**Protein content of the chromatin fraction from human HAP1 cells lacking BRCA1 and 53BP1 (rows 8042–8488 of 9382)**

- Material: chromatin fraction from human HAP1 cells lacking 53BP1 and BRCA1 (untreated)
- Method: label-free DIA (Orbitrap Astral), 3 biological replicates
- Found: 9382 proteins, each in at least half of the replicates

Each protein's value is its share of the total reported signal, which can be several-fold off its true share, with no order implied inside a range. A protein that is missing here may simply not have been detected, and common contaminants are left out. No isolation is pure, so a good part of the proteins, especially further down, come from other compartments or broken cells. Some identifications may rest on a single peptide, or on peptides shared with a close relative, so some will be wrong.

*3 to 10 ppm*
gene_name,protein_name,usual_location
AASDH,Beta-alanine-activating enzyme,
ABAT,"4-aminobutyrate aminotransferase, mitochondrial",mitochondrion
ABCA2,ATP-binding cassette sub-family A member 2,endosome membrane and lysosome
ABCC5,ATP-binding cassette sub-family C member 5,basolateral cell membrane and Golgi
ABHD17A,Alpha/beta hydrolase domain-containing protein 17A,cell membrane and endosome membrane
ABITRAM,Protein Abitram,nucleus and cell projection
ABRAXAS1,BRCA1-A complex subunit Abraxas 1,nucleus
ABTB2,Ankyrin repeat and BTB/POZ domain-containing protein 2,
ACBD7,Acyl-CoA-binding domain-containing protein 7,
ACE,Angiotensin-converting enzyme,cell membrane and cytoplasm
ACOT11,Acyl-coenzyme A thioesterase 11,mitochondrion and cytoplasm
ACP6,Lysophosphatidic acid phosphatase type 6,mitochondrion
ADAM22,Disintegrin and metalloproteinase domain-containing protein 22,cell membrane and cell projection
ADAT1,tRNA-specific adenosine deaminase 1,
ADCY3,Adenylate cyclase type 3,cell membrane and cytoplasm
ADCY7,Adenylate cyclase type 7,membrane
ADGRA3,Adhesion G protein-coupled receptor A3,membrane
AEN,Apoptosis-enhancing nuclease,nucleus and nucleolus
AHNAK2,Protein AHNAK2,nucleus
AJUBA,LIM domain-containing protein ajuba,cytoplasm and cytoskeleton
ALKBH8,tRNA (carboxymethyluridine(34)-5-O)-methyltransferase ALKBH8,cytoplasm and nucleus
AMBRA1,Activating molecule in BECN1-regulated autophagy protein 1,endoplasmic reticulum and cytoplasm
ANGPTL2,Angiopoietin-related protein 2,secreted
ANKRD16,Ankyrin repeat domain-containing protein 16,cytoplasm and nucleus
ANKRD26,Ankyrin repeat domain-containing protein 26,
ANKRD44,Serine/threonine-protein phosphatase 6 regulatory ankyrin repeat subunit B,
ANKS3,Ankyrin repeat and SAM domain-containing protein 3,cell projection and cilium
ANKS6,Ankyrin repeat and SAM domain-containing protein 6,cell projection and cilium
AP1AR,AP-1 complex-associated regulatory protein,Golgi and late endosome
AP5B1,AP-5 complex subunit beta-1,
APLF,Aprataxin and PNK-like factor,nucleus and chromosome
APOBEC3F,DNA dC->dU-editing enzyme APOBEC-3F,cytoplasm and p-body
AR,Androgen receptor,nucleus and cytoplasm
ARAP3,"Arf-GAP with Rho-GAP domain, ANK repeat and PH domain-containing protein 3",cytoplasm and cytoskeleton
AREL1,Apoptosis-resistant E3 ubiquitin protein ligase 1,
ARG1,Arginase-1,cytoplasm and cytoplasmic granule
ARHGAP31,Rho GTPase-activating protein 31,cell projection and lamellipodium
ARHGAP32,Rho GTPase-activating protein 32,postsynaptic density and cell projection
ARHGAP39,Rho GTPase-activating protein 39,nucleus
ARL13B,ADP-ribosylation factor-like protein 13B,cell projection and cilium membrane
ARMC5,Armadillo repeat-containing protein 5,nucleus and chromosome
ASIC1,Acid-sensing ion channel 1,cell membrane and postsynaptic cell membrane
ASPHD2,Aspartate beta-hydroxylase domain-containing protein 2,membrane
ATP2A3,Sarcoplasmic/endoplasmic reticulum calcium ATPase 3,nucleus and endoplasmic reticulum
B4GALNT3,"Beta-1,4-N-acetylgalactosaminyltransferase 3",Golgi
B4GALT6,"Beta-1,4-galactosyltransferase 6",Golgi
BARD1,BRCA1-associated RING domain protein 1,nucleus
BBS1,BBSome complex member BBS1,cell projection and cilium membrane
BCL2L2,Bcl-2-like protein 2,mitochondrion
BCL7B,B-cell CLL/lymphoma 7 protein family member B,
BLZF1,Golgin-45,Golgi and nucleus
BMAL1,Basic helix-loop-helix ARNT-like protein 1,nucleus and cytoplasm
BMPR1A,Bone morphogenetic protein receptor type-1A,cell membrane and cell surface
BRSK1,Serine/threonine-protein kinase BRSK1,cytoplasm and nucleus
BTRC,F-box/WD repeat-containing protein 1A,cytoplasm and nucleus
C14orf93,Uncharacterized protein C14orf93,secreted
C16orf86,Uncharacterized protein C16orf86,
C1QL4,Complement C1q-like protein 4,secreted
C3,Complement C3,secreted and cell surface
C3orf33,Protein C3orf33,membrane and secreted
CACNA1I,Voltage-dependent T-type calcium channel subunit alpha-1I,membrane
CACNB3,Voltage-dependent L-type calcium channel subunit beta-3,cytoplasm
CAMKK1,Calcium/calmodulin-dependent protein kinase kinase 1,cytoplasm and nucleus
CARD8,Caspase recruitment domain-containing protein 8,cytoplasm and nucleus
CCDC120,Coiled-coil domain-containing protein 120,cytoplasm and cytoskeleton
CCDC136,Coiled-coil domain-containing protein 136,cytoplasmic vesicle and secretory vesicle
CCDC171,Coiled-coil domain-containing protein 171,
CCDC77,Coiled-coil domain-containing protein 77,
CCHCR1,Coiled-coil alpha-helical rod protein 1,cytoplasm and nucleus
CCPG1,Cell cycle progression protein 1,cytoplasmic granule membrane
CDC25B,M-phase inducer phosphatase 2,cytoplasm and cytoskeleton
CDC42BPG,Serine/threonine-protein kinase MRCK gamma,cytoplasm
CDCA4,Cell division cycle-associated protein 4,nucleus
CDH10,Cadherin-10,cell membrane
CDK11A,Cyclin-dependent kinase 11A,cytoplasm and nucleus
CEP83,Centrosomal protein of 83 kDa,cytoplasm and cytoskeleton
CFAP418,Cilia- and flagella-associated protein 418,cytoplasm and photoreceptor inner segment
CHCHD5,Coiled-coil-helix-coiled-coil-helix domain-containing protein 5,mitochondrion
CHST3,Carbohydrate sulfotransferase 3,Golgi
CHSY3,Chondroitin sulfate synthase 3,Golgi
CLCN6,H(+)/Cl(-) exchange transporter 6,late endosome membrane
CLK4,Dual specificity protein kinase CLK4,nucleus
CLMN,Calmin,membrane
CNTLN,Centlein,cytoplasm and cytoskeleton
COL19A1,Collagen alpha-1(XIX) chain,secreted and extracellular space
COL23A1,Collagen alpha-1(XXIII) chain,cell membrane
COMMD6,COMM domain-containing protein 6,nucleus and cytoplasm
CPAP,Centrosomal P4.1-associated protein,cytoplasm and cytoskeleton
CPEB4/CPEB2,Cytoplasmic polyadenylation element-binding protein 4,cytoplasm and cell projection
CPQ,Carboxypeptidase Q,endoplasmic reticulum and Golgi
CRAMP1,Protein cramped-like,nucleus
CSGALNACT2,Chondroitin sulfate N-acetylgalactosaminyltransferase 2,Golgi
CXXC5,CXXC-type zinc finger protein 5,nucleus and cytoplasm
DCAF12,DDB1- and CUL4-associated factor 12,cytoplasm and cytoskeleton
DCAF15,DDB1- and CUL4-associated factor 15,
DCBLD1,"Discoidin, CUB and LCCL domain-containing protein 1",membrane
DENND3,DENN domain-containing protein 3,cytoplasm
DET1,DET1 homolog,nucleus
DGAT1,Diacylglycerol O-acyltransferase 1,endoplasmic reticulum
DGKQ,Diacylglycerol kinase theta,cytoplasm and cytosol
DLX5,Homeobox protein DLX-5,nucleus
DMPK,Myotonin-protein kinase,endoplasmic reticulum and nucleus
DMTF1,Cyclin-D-binding Myb-like transcription factor 1,nucleus
DMTN,Dematin,cytoplasm and cytosol
DNAJC25,DnaJ homolog subfamily C member 25,membrane
DNAJC30,"DnaJ homolog subfamily C member 30, mitochondrial",mitochondrion
DOC2A,Double C2-like domain-containing protein alpha,lysosome and cytoplasmic vesicle
DYNC1I1/DYNC1I2,Cytoplasmic dynein 1 intermediate chain 1,cytoplasm and chromosome
DYNC2I1,Cytoplasmic dynein 2 intermediate chain 1,cell projection and cilium
DZANK1,Double zinc ribbon and ankyrin repeat-containing protein 1,cytoplasm and cytoskeleton
ECHDC3,"Enoyl-CoA hydratase domain-containing protein 3, mitochondrial",mitochondrion
EEF2KMT,Protein-lysine N-methyltransferase EEF2KMT,cytoplasm
ENTPD5,Nucleoside diphosphate phosphatase ENTPD5,endoplasmic reticulum and secreted
EPHX4,Epoxide hydrolase 4,membrane
ESCO1,N-acetyltransferase ESCO1,nucleus and chromosome
ETNK2,Ethanolamine kinase 2,
EYA4,Protein phosphatase EYA4,cytoplasm and nucleus
FAAP24,Fanconi anemia core complex-associated protein 24,nucleus
FAM111A,Serine protease FAM111A,nucleus and chromosome
FAM118A,Protein FAM118A,membrane
FAM13A,Protein FAM13A,
FAM199X,Protein FAM199X,
FANCC,Fanconi anemia group C protein,nucleus and cytoplasm
FBXL16,F-box/LRR-repeat protein 16,
FBXO17,F-box only protein 17,
FBXW5,F-box/WD repeat-containing protein 5,cytoplasm
FDXACB1,Ferredoxin-fold anticodon-binding domain-containing protein 1,
FERRY3,Ferry endosomal RAB5 effector complex subunit 3,cytoplasm and early endosome
FGFR2,Fibroblast growth factor receptor 2,cell membrane and Golgi
FHOD3,FH1/FH2 domain-containing protein 3,cytoplasm and cytoskeleton
FKTN,Ribitol-5-phosphate transferase FKTN,Golgi and cytoplasm
FNIP2,Folliculin-interacting protein 2,lysosome and cytoplasm
FOXJ2,Forkhead box protein J2,nucleus
FOXO3,Forkhead box protein O3,cytoplasm and cytosol
FRS2,Fibroblast growth factor receptor substrate 2,endomembrane system
FURIN,Furin,Golgi and cell membrane
FUT11,GDP-fucose protein O-fucosyltransferase 4,endoplasmic reticulum
FUT4,"Alpha-(1,3)-fucosyltransferase 4",Golgi
FZD7,Frizzled-7,cell membrane and endosome membrane
GALNT12,Polypeptide N-acetylgalactosaminyltransferase 12,Golgi
GALNT4,Polypeptide N-acetylgalactosaminyltransferase 4,Golgi
GAS2L1,GAS2-like protein 1,cytoplasm and cytoskeleton
GLMP,Glycosylated lysosomal membrane protein,lysosome
GNB5,Guanine nucleotide-binding protein subunit beta-5,membrane
GPAM,"Glycerol-3-phosphate acyltransferase 1, mitochondrial",mitochondrion
GPANK1,G patch domain and ankyrin repeat-containing protein 1,
GPSM2,G-protein-signaling modulator 2,cytoplasm and cell cortex
GRK3,G protein-coupled receptor kinase 3,postsynapse and presynapse
GRK5/GRK6,G protein-coupled receptor kinase 5,cytoplasm and nucleus
GSTM2/GSTM4,Glutathione S-transferase Mu 2,cytoplasm
GSTM3/GSTM2,Glutathione S-transferase Mu 3,cytoplasm
GUCY1A1,Guanylate cyclase soluble subunit alpha-1,cytoplasm
H1-2,Histone H1.2,nucleus and chromosome
HASPIN,Serine/threonine-protein kinase haspin,nucleus and chromosome
HEXIM2,Protein HEXIM2,nucleus
HGFAC,Hepatocyte growth factor activator serine protease,secreted
HGSNAT,Heparan-alpha-glucosaminide N-acetyltransferase,lysosome
HHEX,Hematopoietically-expressed homeobox protein HHEX,nucleus and nuclear body
HOOK2,Protein Hook homolog 2,cytoplasm and cytoskeleton
HPS1,BLOC-3 complex member HPS1,
HYKK,Hydroxylysine kinase,cytoplasm
ICA1L,Islet cell autoantigen 1-like protein,
IFFO1,Non-homologous end joining factor IFFO1,nucleus and nucleoplasm
IGF1R,Insulin-like growth factor 1 receptor,cell membrane
IPMK,Inositol polyphosphate multikinase,nucleus
IPP,Actin-binding protein IPP,cytoplasm and cytoskeleton
IPPK,Inositol-pentakisphosphate 2-kinase,cytoplasm and nucleus
IRF2,Interferon regulatory factor 2,nucleus
ITGA1,Integrin alpha-1,membrane
ITGB1BP1,Integrin beta-1-binding protein 1,nucleus and cytoplasm
ITGB3BP,Centromere protein R,nucleus and chromosome
JARID2,Protein Jumonji,nucleus
KAT2B,Histone acetyltransferase KAT2B,nucleus and cytoplasm
KATNIP,Katanin-interacting protein,cytoplasm and cytoskeleton
KAZN,Kazrin,cytoplasm and cytoskeleton
KBTBD7,Kelch repeat and BTB domain-containing protein 7,cytoplasm and nucleus
KBTBD8,Kelch repeat and BTB domain-containing protein 8,cytoplasm and cytoskeleton
KCTD13,BTB/POZ domain-containing adapter for CUL3-mediated RhoA degradation protein 1,nucleus
KCTD20,BTB/POZ domain-containing protein KCTD20,cytoplasm
KCTD6,BTB/POZ domain-containing protein KCTD6,cytoplasm and myofibril
KDM8,Bifunctional peptidase and arginyl-hydroxylase JMJD5,nucleus and chromosome
KIAA0586,Protein TALPID3,cytoplasm and cytoskeleton
KIAA1958,Uncharacterized protein KIAA1958,
KLF9,Krueppel-like factor 9,nucleus
KLHDC3,Kelch domain-containing protein 3,cytoplasm
KLHL17,Kelch-like protein 17,postsynaptic density and synapse
KLHL20,Kelch-like protein 20,cytoplasm and perinuclear region
KNDC1,Kinase non-catalytic C-lobe domain-containing protein 1,cell projection and dendrite
KPTN,KICSTOR complex protein kaptin,lysosome and cell projection
LAMA3,Laminin subunit alpha-3,secreted and extracellular space
LARGE1,Xylosyl- and glucuronyltransferase LARGE1,Golgi
LDLRAP1,Low density lipoprotein receptor adapter protein 1,cytoplasm
LGALS7,Galectin-7,cytoplasm and nucleus
LIMD2,LIM domain-containing protein 2,cytoplasm and nucleus
LIMK1,LIM domain kinase 1,cytoplasm and nucleus
LIMK2,LIM domain kinase 2,cytoplasm and cytoskeleton
LIN52,Protein lin-52 homolog,
LPIN2,Phosphatidate phosphatase LPIN2,nucleus and cytoplasm
LRFN1,Leucine-rich repeat and fibronectin type III domain-containing protein 1,membrane and synapse
LRFN4,Leucine-rich repeat and fibronectin type-III domain-containing protein 4,membrane
LRP4,Low-density lipoprotein receptor-related protein 4,cell membrane
LRR1,Leucine-rich repeat protein 1,nucleus
LZTS2,Leucine zipper putative tumor suppressor 2,cytoplasm and cytoskeleton
MAB21L1,Putative nucleotidyltransferase MAB21L1,nucleus
MAF1,Repressor of RNA polymerase III transcription MAF1 homolog,nucleus and cytoplasm
MAGI2,"Membrane-associated guanylate kinase, WW and PDZ domain-containing protein 2",cytoplasm and late endosome
MAN1C1,"Mannosyl-oligosaccharide 1,2-alpha-mannosidase IC",Golgi
MAP3K15,Mitogen-activated protein kinase kinase kinase 15,
MARK4,MAP/microtubule affinity-regulating kinase 4,cytoplasm and cytoskeleton
MAST3,Microtubule-associated serine/threonine-protein kinase 3,cytoplasm
MBD6,Methyl-CpG-binding domain protein 6,nucleus and chromosome
MBOAT1,Membrane-bound glycerophospholipid O-acyltransferase 1,endoplasmic reticulum
MBOAT2,Membrane-bound glycerophospholipid O-acyltransferase 2,endoplasmic reticulum
MBTPS1,Membrane-bound transcription factor site-1 protease,endoplasmic reticulum and Golgi
MCM8,DNA helicase MCM8,nucleus and chromosome
MED21,Mediator of RNA polymerase II transcription subunit 21,nucleus
MED9,Mediator of RNA polymerase II transcription subunit 9,nucleus
MEF2A/MEF2C/MEF2D,Myocyte-specific enhancer factor 2A,nucleus
MEGF8,Multiple epidermal growth factor-like domains protein 8,membrane
MELTF,Melanotransferrin,cell membrane
METTL21A,Protein N-lysine methyltransferase METTL21A,cytoplasm
METTL4,N(6)-adenine-specific methyltransferase METTL4,nucleus and cytoplasm
MFHAS1,Malignant fibrous histiocytoma-amplified sequence 1,cytoplasm
MFSD12,Major facilitator superfamily domain-containing protein 12,melanosome membrane and lysosome
MFSD3,Major facilitator superfamily domain-containing protein 3,membrane
MFSD9,Major facilitator superfamily domain-containing protein 9,membrane
MID2,Probable E3 ubiquitin-protein ligase MID2,cytoplasm and cytoskeleton
MIEF2,Mitochondrial dynamics protein MID49,mitochondrion
MINDY1,Ubiquitin carboxyl-terminal hydrolase MINDY-1,
MKNK2,MAP kinase-interacting serine/threonine-protein kinase 2,nucleus and pml body
MLKL,Mixed lineage kinase domain-like protein,cytoplasm and cell membrane
MLLT3,Protein AF-9,nucleus and chromosome
MMEL1,Membrane metallo-endopeptidase-like 1,membrane and secreted
MORC4,MORC family CW-type zinc finger protein 4,nucleus
MOSPD3,Motile sperm domain-containing protein 3,membrane
MPHOSPH9,M-phase phosphoprotein 9,cytoplasm and cytoskeleton
MPND,MPN domain-containing protein,
MREG,Melanoregulin,apical cell membrane and melanosome membrane
MROH1,Maestro heat-like repeat-containing protein family member 1,lysosome
MRPS21,Small ribosomal subunit protein bS21m,mitochondrion
MT-ND2,NADH-ubiquinone oxidoreductase chain 2,mitochondrion
MUS81,Structure-specific endonuclease subunit MUS81,nucleus and nucleolus
MXI1,Max-interacting protein 1,nucleus
MYBPC1,"Myosin-binding protein C, slow-type",
NAALAD2,N-acetylated-alpha-linked acidic dipeptidase 2,cell membrane
NAV3,Neuron navigator 3,nucleus
NEIL3,Endonuclease 8-like 3,nucleus and chromosome
NEK2,Serine/threonine-protein kinase Nek2,nucleus and nucleolus
NEXN,Nexilin,cytoplasm and cytoskeleton
NFATC2,"Nuclear factor of activated T-cells, cytoplasmic 2",cytoplasm and nucleus
NFIA,Nuclear factor 1 A-type,nucleus
NFIX,Nuclear factor 1 X-type,nucleus
NFKBIE,NF-kappa-B inhibitor epsilon,cytoplasm
NFKBIL1,NF-kappa-B inhibitor-like protein 1,nucleus
NID2,Nidogen-2,secreted and extracellular space
NIPA1,Magnesium transporter NIPA1,cell membrane and early endosome
NMNAT3,Nicotinamide/nicotinic acid mononucleotide adenylyltransferase 3,mitochondrion
NPHP3,Nephrocystin-3,cell projection and cilium
NPTX2,Neuronal pentraxin-2,secreted
NR3C2,Mineralocorticoid receptor,cytoplasm and nucleus
NRDE2,Nuclear exosome regulator NRDE2,nucleus and nucleolus
NWD1,NACHT domain- and WD repeat-containing protein 1,cytoplasm and cytosol
OAF,Out at first protein homolog,
OAZ1,Ornithine decarboxylase antizyme 1,
OGFOD2,2-oxoglutarate and iron-dependent oxygenase domain-containing protein 2,
OLFM2,Noelin-2,secreted and synapse
OLIG2,Oligodendrocyte transcription factor 2,nucleus and cytoplasm
OMA1,"Metalloendopeptidase OMA1, mitochondrial",mitochondrion
PALB2,Partner and localizer of BRCA2,nucleus
PCGF5,Polycomb group RING finger protein 5,nucleus and nucleoplasm
PDE1B,"Dual specificity calcium/calmodulin-dependent 3',5'-cyclic nucleotide phosphodiesterase 1B",cytoplasm and cytosol
PDP2,"[Pyruvate dehydrogenase [acetyl-transferring]]-phosphatase 2, mitochondrial",mitochondrion
PDPN,Podoplanin,membrane and cell projection
PET100,"Protein PET100 homolog, mitochondrial",membrane and mitochondrion
PGK2,Phosphoglycerate kinase 2,cytoplasm
PGPEP1,Pyroglutamyl-peptidase 1,cytoplasm
PHLDB3,Pleckstrin homology-like domain family B member 3,
PHLPP1,PH domain leucine-rich repeat-containing protein phosphatase 1,cytoplasm and membrane
PHLPP2,PH domain leucine-rich repeat-containing protein phosphatase 2,cytoplasm and membrane
PIGN,GPI ethanolamine phosphate transferase 1,endoplasmic reticulum
PIGP,Phosphatidylinositol N-acetylglucosaminyltransferase subunit P,membrane
PIGQ,Phosphatidylinositol N-acetylglucosaminyltransferase subunit Q,membrane
PLCE1,"1-phosphatidylinositol 4,5-bisphosphate phosphodiesterase epsilon-1",cytoplasm and cytosol
PLEKHA8,Pleckstrin homology domain-containing family A member 8,Golgi and membrane
PLEKHD1,Pleckstrin homology domain-containing family D member 1,
PLEKHG4B,Pleckstrin homology domain-containing family G member 4B,basal cell membrane and cell junction
PLEKHH3,Pleckstrin homology domain-containing family H member 3,
PNMA8A,Paraneoplastic antigen-like protein 8A,
POC1A,POC1 centriolar protein homolog A,cytoplasm and cytoskeleton
POLR3H,DNA-directed RNA polymerase III subunit RPC8,nucleus
PPP1R12B,Protein phosphatase 1 regulatory subunit 12B,cytoplasm and cytoskeleton
PPTC7,Protein phosphatase PTC7 homolog,mitochondrion
PRELID3B,PRELI domain containing protein 3B,
PRIMPOL,DNA-directed primase/polymerase protein,nucleus and mitochondrion
PRKAG2,5'-AMP-activated protein kinase subunit gamma-2,
PRKX,cAMP-dependent protein kinase catalytic subunit PRKX,cytoplasm and nucleus
PROM2,Prominin-2,apical cell membrane and basolateral cell membrane
PRR14,Proline-rich protein 14,chromosome and nucleus
PRSS12,Neurotrypsin,secreted
PSMB10,Proteasome subunit beta type-10,cytoplasm and nucleus
PTPN6,Tyrosine-protein phosphatase non-receptor type 6,cytoplasm and nucleus
PYROXD1,Pyridine nucleotide-disulfide oxidoreductase domain-containing protein 1,nucleus and cytoplasm
R3HDM4,R3H domain-containing protein 4,nucleus
RAB36,Ras-related protein Rab-36,Golgi
RAB3IL1,Guanine nucleotide exchange factor for Rab-3A,
RAB42,Ras-related protein Rab-42,membrane
RAD51D,DNA repair protein RAD51 homolog 4,nucleus and cytoplasm
RALGPS1/RALGPS2,Ras-specific guanine nucleotide-releasing factor RalGPS1,cytoplasm and cell membrane
RAP2C,Ras-related protein Rap-2c,cytoplasm and recycling endosome membrane
RAPGEF2,Rap guanine nucleotide exchange factor 2,cytoplasm and perinuclear region
RBAK,RB-associated KRAB zinc finger protein,nucleus
RBM18,Probable RNA-binding protein 18,
RBM47,RNA-binding protein 47,nucleus and cytoplasm
REST,RE1-silencing transcription factor,nucleus and cytoplasm
RFLNA,Refilin-A,cytoplasm and cytoskeleton
RGPD5,RANBP2-like and GRIP domain-containing protein 5/6,cytoplasm
RITA1,RBPJ-interacting and tubulin-associated protein 1,cytoplasm and nucleus
RNASEL,2-5A-dependent ribonuclease,cytoplasm and mitochondrion
RNF138,E3 ubiquitin-protein ligase RNF138,chromosome
RNF166,E3 ubiquitin-protein ligase RNF166,cytoplasm
RPGRIP1L,Protein fantom,cytoplasm and cytoskeleton
RUBCN,Run domain Beclin-1-interacting and cysteine-rich domain-containing protein,late endosome and lysosome
RUSC1,AP-4 complex accessory subunit RUSC1,cytoplasm and nucleus
S100A6,Protein S100-A6,nucleus and cytoplasm
SBF2,Myotubularin-related protein 13,cytoplasm and perinuclear region
SBNO2,Protein strawberry notch homolog 2,
SCAMP4,Secretory carrier-associated membrane protein 4,membrane
SDK2,Protein sidekick-2,cell membrane and synapse
SEC14L2,SEC14-like protein 2,cytoplasm and nucleus
SECISBP2L,Selenocysteine insertion sequence-binding protein 2-like,
SEL1L3,Protein sel-1 homolog 3,membrane
SELENOI,Ethanolaminephosphotransferase 1,endoplasmic reticulum
SGCD,Delta-sarcoglycan,cell membrane and sarcolemma
SIAH1,E3 ubiquitin-protein ligase SIAH1,cytoplasm and nucleus
SIK2,Serine/threonine-protein kinase SIK2,cytoplasm and endoplasmic reticulum
SIPA1L1,Signal-induced proliferation-associated 1-like protein 1,cytoplasm and cytoskeleton
SIPA1L2,Signal-induced proliferation-associated 1-like protein 2,
SKIDA1,SKI/DACH domain-containing protein 1,
SLC16A2,Monocarboxylate transporter 8,cell membrane and apical cell membrane
SLC19A2,Thiamine transporter 1,cell membrane
SLC25A16,Solute carrier family 25 member 16,mitochondrion
SLC25A29,Mitochondrial basic amino acids transporter,mitochondrion
SLC25A39,Mitochondrial glutathione transporter SLC25A39,mitochondrion
SLC25A51,Mitochondrial nicotinamide adenine dinucleotide transporter SLC25A51,mitochondrion
SLC26A11,Sodium-independent sulfate anion transporter,cell membrane and lysosome
SLC35B1,Solute carrier family 35 member B1,endoplasmic reticulum
SLC38A2,Sodium-coupled neutral amino acid symporter 2,cell membrane
SLC6A8,Sodium- and chloride-dependent creatine transporter 1,cell membrane and apical cell membrane
SLC9A1,Sodium/hydrogen exchanger 1,cell membrane and basolateral cell membrane
SLC9A7,Sodium/hydrogen exchanger 7,Golgi and recycling endosome membrane
SLX4IP,Protein SLX4IP,
SMPD2,Sphingomyelin phosphodiesterase 2,cell membrane
SNAPC1,snRNA-activating protein complex subunit 1,nucleus
SNAPC2,snRNA-activating protein complex subunit 2,nucleus
SNAPC4,snRNA-activating protein complex subunit 4,nucleus
SNAPC5,snRNA-activating protein complex subunit 5,nucleus
SNRK,SNF-related serine/threonine-protein kinase,nucleus
SNX10,Sorting nexin-10,cytoplasm and endosome membrane
SNX32/SNX6,Sorting nexin-32,
SOS2,Son of sevenless homolog 2,
SOX12,Transcription factor SOX-12,nucleus
SOX18,Transcription factor SOX-18,nucleus
SOX8,Transcription factor SOX-8,nucleus
SPAG1,Sperm-associated antigen 1,cytoplasm and dynein axonemal particle
SPICE1,Spindle and centriole-associated protein 1,cytoplasm and cytoskeleton
SPPL2A,Signal peptide peptidase-like 2A,late endosome membrane and lysosome
SRCIN1,SRC kinase signaling inhibitor 1,cytoplasm and cytoskeleton
SSH1,Protein phosphatase Slingshot homolog 1,cytoplasm and cytoskeleton
ST3GAL1,"CMP-N-acetylneuraminate-beta-galactosamide-alpha-2,3-sialyltransferase 1",Golgi and secreted
ST3GAL4,"CMP-N-acetylneuraminate-beta-galactosamide-alpha-2,3-sialyltransferase 4",Golgi and secreted
ST3GAL6,"Type 2 lactosamine alpha-2,3-sialyltransferase",Golgi
STK36,Serine/threonine-protein kinase 36,cytoplasm and nucleus
STYX,Serine/threonine/tyrosine-interacting protein,nucleus and cytoplasm
SUCO,SUN domain-containing ossification factor,rough endoplasmic reticulum membrane
SULT1C2,Sulfotransferase 1C2,cytoplasm and lysosome
SVBP,Small vasohibin-binding protein,cytoplasm and secreted
SYDE2,Rho GTPase-activating protein SYDE2,
SYNM,Synemin,cytoplasm and cytoskeleton
TAF13,Transcription initiation factor TFIID subunit 13,nucleus
TAF1A,TATA box-binding protein-associated factor RNA polymerase I subunit A,nucleus and nucleolus
TAF4B,Transcription initiation factor TFIID subunit 4B,nucleus and cytoplasm
TBC1D2,TBC1 domain family member 2A,cytoplasm and cytoplasmic vesicle
TBC1D7,TBC1 domain family member 7,lysosome and cytoplasmic vesicle
TBCK,TBC domain-containing protein kinase-like protein,cytoplasm and cytoskeleton
TET3,Methylcytosine dioxygenase TET3,nucleus and cytoplasm
TGFB1I1,Transforming growth factor beta-1-induced transcript 1 protein,cell junction and focal adhesion
THAP9,DNA transposase THAP9,
TIGD2,Tigger transposable element-derived protein 2,nucleus
TIMM22,Mitochondrial import inner membrane translocase subunit Tim22,mitochondrion
TIMM9,Mitochondrial import inner membrane translocase subunit Tim9,mitochondrion
TMCO3,Transmembrane and coiled-coil domain-containing protein 3,membrane
TMEM161B,Transmembrane protein 161B,cell membrane
TMEM223,Transmembrane protein 223,mitochondrion
TMEM268,Transmembrane protein 268,cell membrane
TMEM94,Transmembrane protein 94,endoplasmic reticulum
TMSB15A/TMSB15B/TMSB15C,Thymosin beta-15A,cytoplasm and cytoskeleton
TNFAIP8,Tumor necrosis factor alpha-induced protein 8,cytoplasm
TNFRSF21,Tumor necrosis factor receptor superfamily member 21,cell membrane
TOR2A,Torsin-2A,endoplasmic reticulum
TPGS2,Tubulin polyglutamylase complex subunit 2,cytoplasm and cytoskeleton
TRAK2,Trafficking kinesin-binding protein 2,cytoplasm and early endosome
TRDMT1,tRNA (cytosine(38)-C(5))-methyltransferase,cytoplasm
TRIM36,E3 ubiquitin-protein ligase TRIM36,cytoplasm and cytoplasmic vesicle
TRIM37,E3 ubiquitin-protein ligase TRIM37,chromosome and cytoplasm
TRIM41,E3 ubiquitin-protein ligase TRIM41,cytoplasm and nucleus
TRPM7,Transient receptor potential cation channel subfamily M member 7,cell membrane and cytoplasmic vesicle membrane
TSPAN14,Tetraspanin-14,cell membrane
TTC31,Tetratricopeptide repeat protein 31,
TTC39A,Tetratricopeptide repeat protein 39A,
TTPAL,Alpha-tocopherol transfer protein-like,
UBE2W,Ubiquitin-conjugating enzyme E2 W,nucleus
UBXN2A,UBX domain-containing protein 2A,Golgi and endoplasmic reticulum
UCP1,Mitochondrial brown fat uncoupling protein 1,mitochondrion
USP30,Ubiquitin carboxyl-terminal hydrolase 30,mitochondrion
VLDLR,Very low-density lipoprotein receptor,cell membrane and membrane
WBP4,WW domain-binding protein 4,nucleus
WHR1,Winged helix repair factor 1,nucleus and cytoplasm
YIF1A,Protein YIF1A,endoplasmic reticulum and Golgi
YJU2B,Probable splicing factor YJU2B,nucleus
ZBTB20,Zinc finger and BTB domain-containing protein 20,nucleus
ZBTB24,Zinc finger and BTB domain-containing protein 24,nucleus
ZBTB4,Zinc finger and BTB domain-containing protein 4,nucleus and chromosome
ZBTB5,Zinc finger and BTB domain-containing protein 5,nucleus
ZBTB7A,Zinc finger and BTB domain-containing protein 7A,nucleus
ZBTB7B,Zinc finger and BTB domain-containing protein 7B,nucleus
ZBTB9,Zinc finger and BTB domain-containing protein 9,nucleus
ZC4H2,Zinc finger C4H2 domain-containing protein,cytoplasm and nucleus
ZDHHC6,Palmitoyltransferase ZDHHC6,endoplasmic reticulum
ZDHHC8,Palmitoyltransferase ZDHHC8,Golgi and mitochondrion
ZFP36L1,mRNA decay activator protein ZFP36L1,nucleus and cytoplasm
ZNF100,Zinc finger protein 100,nucleus
ZNF101,Zinc finger protein 101,nucleus
ZNF131,Zinc finger protein 131,nucleus
ZNF136,Zinc finger protein 136,nucleus
ZNF174,Zinc finger protein 174,nucleus
ZNF250,Zinc finger protein 250,nucleus
ZNF3,Zinc finger protein 3,nucleus
ZNF460,Zinc finger protein 460,nucleus
ZNF483,Zinc finger protein 483,nucleus
ZNF526,Zinc finger protein 526,nucleus
ZNF552,Zinc finger protein 552,nucleus
ZNF568,Zinc finger protein 568,nucleus
ZNF574,Zinc finger protein 574,nucleus
ZNF689,Zinc finger protein 689,nucleus
ZNF92/ZNF273,Zinc finger protein 92,nucleus
ZNG1B,Zinc-regulated GTPase metalloprotein activator 1B,nucleus
ZSWIM8,Zinc finger SWIM domain-containing protein 8,cytoplasm and cytosol